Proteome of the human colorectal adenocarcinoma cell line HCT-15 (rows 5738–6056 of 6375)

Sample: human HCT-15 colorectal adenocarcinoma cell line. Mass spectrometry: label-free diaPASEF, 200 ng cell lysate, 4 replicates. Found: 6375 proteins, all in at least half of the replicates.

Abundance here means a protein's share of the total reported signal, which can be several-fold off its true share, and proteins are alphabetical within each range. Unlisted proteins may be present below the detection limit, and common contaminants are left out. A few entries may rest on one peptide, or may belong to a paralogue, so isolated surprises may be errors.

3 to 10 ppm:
AACS [Q86V21]
AARS2 [Q5JTZ9]
ABCB6 [Q9NP58]
ABCB7 [O75027]
ABCD3 [P28288]
ABHD17B [Q5VST6]
ABR [Q12979]
ACAA2 [P42765]
ACP6 [Q9NPH0]
AFG2B [Q9BVQ7]
ANKFY1 [Q9P2R3]
ANKRD26 [Q9UPS8]
ANO10 [Q9NW15]
AP2S1 [P53680]
AP3D1 [O14617]
ARHGAP27 [Q6ZUM4]
ARHGEF11 [O15085]
ARL8A [Q96BM9]
ARMC8 [Q8IUR7]
ARRB2 [P32121]
ASMTL [O95671]
ATG16L1 [Q676U5]
ATG4B [Q9Y4P1]
ATP11B [Q9Y2G3]
ATP2B2 [Q01814]
ATP2C1 [P98194]
B3GALNT1 [O75752]
BIRC6 [Q9NR09]
BMP4 [P12644]
BMPR1A [P36894]
C2orf72 [A6NCS6]
CA12 [O43570]
CALCOCO1 [Q9P1Z2]
CAMK1D [Q8IU85]
CBR1 [P16152]
CCDC30 [Q5VVM6]
CCNA2 [P20248]
CCNT1 [O60563]
CDK13 [Q14004]
CDK7 [P50613]
CEPT1 [Q9Y6K0]
CERS6 [Q6ZMG9]
CHMP1B [Q7LBR1]
CHMP6 [Q96FZ7]
CLN3 [Q13286]
CNGA2 [Q16280]
CNOT6L [Q96LI5]
COA1 [Q9GZY4]
COMMD7 [Q86VX2]
CORO2A [Q92828]
CPSF1 [Q10570]
CREB3 [O43889]
CUL1 [Q13616]
CUL4B [Q13620]
CYFIP2 [Q96F07]
CYP20A1 [Q6UW02]
DEGS1 [O15121]
DENND1A [Q8TEH3]
DENND4C [Q5VZ89]
DHX29 [Q7Z478]
DMAC2L [Q99766]
DMBT1 [Q9UGM3]
DNAJC13 [O75165]
DNMBP [A0A1B0GTX1]
DNMT3A [Q9Y6K1]
DOCK6 [Q96HP0]
DUS1L [Q6P1R4]
DUS2 [Q9NX74]
EEPD1 [Q7L9B9]
EFL1 [Q7Z2Z2]
EID1 [Q9Y6B2]
EIF2AK3 [Q9NZJ5]
ELMO3 [Q96BJ8]
EMC9 [Q9Y3B6]
EMSY [Q7Z589]
ERC2 [O15083]
ERGIC2 [Q96RQ1]
ERVK-19/ERVK-25/ERVK-6/… [O71037]
EXOC1 [Q9NV70]
EXOC6 [Q8TAG9]
EXOC8 [Q8IYI6]
FA2H [Q7L5A8]
FADS1 [O60427]
FAM131A [Q6UXB0]
FASTKD2 [Q9NYY8]
FHIP2A [Q5W0V3]
FIBP [O43427]
FN3KRP [Q9HA64]
FOXA3 [P55318]
FUT8 [Q9BYC5]
GABARAPL1 [Q9H0R8]
GPR39 [O43194]
GRID1 [Q9ULK0]
GRK2 [P25098]
GTPBP1 [O00178]
GYS1 [P13807]
H3C1/H3-3A/H3-4/… [P68431]
HFE [Q30201]
HIP1 [O00291]
HMBOX1 [Q6NT76]
HOXA3/HOXB3/HOXD3 [O43365]
IBA57 [Q5T440]
IGF2BP1 [Q9NZI8]
IL1RAP [Q9NPH3]
INTS2 [Q9H0H0]
IPO11 [Q9UI26]
IQCJ-SCHIP1/SCHIP1 [B3KU38]
IRF5 [Q13568]
JAGN1 [Q8N5M9]
KANSL1 [Q7Z3B3]
KATNBL1 [Q9H079]
KIF16B [Q96L93]
KIF18A [Q8NI77]
KIF23 [Q02241]
KNL1 [Q8NG31]
KRTCAP3 [Q53RY4]
KTI12 [Q96EK9]
LRATD2 [Q96KN1]
LRP10 [Q7Z4F1]
LRP11 [Q86VZ4]
LRP6 [O75581]
MACIR [Q96GV9]
MAML2 [Q8IZL2]
MAN1A2 [O60476]
MAP2K4 [P45985]
MAP3K20 [Q9NYL2]
MAP3K7 [O43318]
MARCHF5 [Q9NX47]
MECOM [Q03112]
METTL17 [Q9H7H0]
MFGE8 [Q08431]
MGAT2 [Q10469]
MICAL1 [Q8TDZ2]
MINK1 [Q8N4C8]
MLLT3 [P42568]
MLST8 [Q9BVC4]
MNS1 [Q8NEH6]
MOCS3 [O95396]
MORF4L1 [Q9UBU8]
MPC2 [O95563]
MRE11 [P49959]
MSMO1 [Q15800]
MT-ATP6 [P00846]
MT1F [P04733]
MTARC2 [Q969Z3]
MTIF2 [P46199]
MTMR1 [Q13613]
MTMR11 [A4FU01]
MTMR6 [Q9Y217]
MTOR [P42345]
MTRR [Q9UBK8]
MVB12B [Q9H7P6]
MVK [Q03426]
MYBBP1A [Q9BQG0]
MYT1 [Q01538]
NADK2 [Q4G0N4]
NBR1 [Q14596]
NEDD4 [P46934]
NFE2L2 [Q16236]
NHLRC3 [Q5JS37]
NKIRAS2 [Q9NYR9]
NOA1 [Q8NC60]
NOP9 [Q86U38]
NR3C1 [P04150]
NUBPL [Q8TB37]
OFD1 [O75665]
ORC4 [O43929]
OSBPL11/OSBPL10 [Q9BXB4]
P3H4 [Q92791]
PCMTD1 [Q96MG8]
PDK1 [Q15118]
PERP [Q96FX8]
PFKFB2 [O60825]
PHF6 [Q8IWS0]
PIEZO1 [Q92508]
PIK3IP1 [Q96FE7]
PJA2 [O43164]
PKIA [P61925]
PLAA [Q9Y263]
PLD1 [Q13393]
PLEK2 [Q9NYT0]
PLEKHA6 [Q9Y2H5]
PMS2CL [Q68D20]
POLR1A [O95602]
POLR2B [P30876]
POLR3E [Q9NVU0]
POLRMT [O00411]
PPP1R13B [Q96KQ4]
PPP2R5C [Q13362]
PPP4R3A [Q6IN85]
PRDM2 [Q13029]
PRXL2B [Q8TBF2]
PWP1 [Q13610]
QRSL1 [Q9H0R6]
RAB17 [Q9H0T7]
RAB2B [Q8WUD1]
RABGAP1L [Q5R372]
RABL3 [Q5HYI8]
RAD50 [Q92878]
RAP2A [P10114]
RAPH1 [Q70E73]
RBAK [Q9NYW8]
RBBP6 [Q7Z6E9]
RECQL [P46063]
RECQL5 [O94762]
RER1 [O15258]
RHPN2 [Q8IUC4]
RIPK1 [Q13546]
RLIG1 [Q8N999]
RNF185 [Q96GF1]
RO60 [P10155]
ROCK1 [Q13464]
RRP12 [Q5JTH9]
RRP8 [O43159]
SAMD4B [Q5PRF9]
SCGB1D2 [O95969]
SDF2 [Q99470]
SDR39U1 [Q9NRG7]
SEC24D [O94855]
SEMA4G [Q9NTN9]
SEMA7A [O75326]
SEPTIN6 [Q14141]
SERPINI1 [Q99574]
SETD2 [Q9BYW2]
SHLD1 [Q8IYI0]
SLC1A1 [P43005]
SLC26A6 [Q9BXS9]
SLC31A1 [O15431]
SMAD1/SMAD5 [Q15797]
SMC4 [Q9NTJ3]
SPATS2L [Q9NUQ6]
SPTB [P11277]
SRCAP [Q6ZRS2]
STAT6 [P42226]
TAGLN3 [Q9UI15]
TBC1D13 [Q9NVG8]
TBC1D5 [Q92609]
THBS1 [P07996]
TIA1 [P31483]
TMCC3 [Q9ULS5]
TMEM167A [Q8TBQ9]
TMUB2 [Q71RG4]
TNPO2 [O14787]
TNPO3 [Q9Y5L0]
TNS4 [Q8IZW8]
TOGARAM2 [C9JLI7]
TONSL [Q96HA7]
TRIT1 [Q9H3H1]
TRMT61A [Q96FX7]
TTC23L [Q6PF05]
TUBGCP2 [Q9BSJ2]
UBE3C [Q15386]
USP12/USP46 [O75317]
UTP15 [Q8TED0]
UTP18 [Q9Y5J1]
VEZT [Q9HBM0]
VIPAS39 [Q9H9C1]
VKORC1 [Q9BQB6]
VMP1 [Q96GC9]
VPS13A [Q96RL7]
VPS45 [Q9NRW7]
WDR11 [Q9BZH6]
ZBTB10 [Q96DT7]
ZBTB2 [Q8N680]
ZCCHC3 [Q9NUD5]
ZDHHC17 [Q8IUH5]
ZFHX4 [Q86UP3]
ZNF513 [Q8N8E2]
ZNF652 [Q9Y2D9]
ZNF800 [Q2TB10]

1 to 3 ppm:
ABHD14A [Q9BUJ0]
ACSF2 [Q96CM8]
ACSM3 [Q53FZ2]
AFF2 [P51816]
AP1S1 [P61966]
ASF1B [Q9NVP2]
BICRAL [Q6AI39]
BPTF [Q12830]
CARM1 [Q86X55]
CCDC93 [Q567U6]
CLASP2 [O75122]
CMTM6 [Q9NX76]
CORO1A [P31146]
DBT [P11182]
DHRS3 [O75911]
EIF2B3 [Q9NR50]
FBH1 [Q8NFZ0]
GEMIN4 [P57678]
GLCE [O94923]
HSD17B8 [Q92506]
ING3 [Q9NXR8]
KIF3B [O15066]
KRBOX4 [Q5JUW0]
LOC728743 [A0A286YF50]
LYRM4 [Q9HD34]
LZTS3 [O60299]
MAGEA3 [P43357]
MANEAL [Q5VSG8]
MTF1 [Q14872]
MYO10 [Q9HD67]
NEK9 [Q8TD19]
NHS [Q6T4R5]
PARG [Q86W56]
PARP14 [Q460N5]
PCYOX1L [Q8NBM8]
PEX1 [O43933]
PGK2 [P07205]
PTCD1 [O75127]
PTP4A2 [Q12974]
QSER1 [Q2KHR3]
RAB20 [Q9NX57]
RINL [Q6ZS11]
SFXN2 [Q96NB2]
SOX21 [Q9Y651]
STARD5 [Q9NSY2]
TRRAP [Q9Y4A5]
UBXN2A [P68543]
VPS13C [Q709C8]
ZNF444 [Q8N0Y2]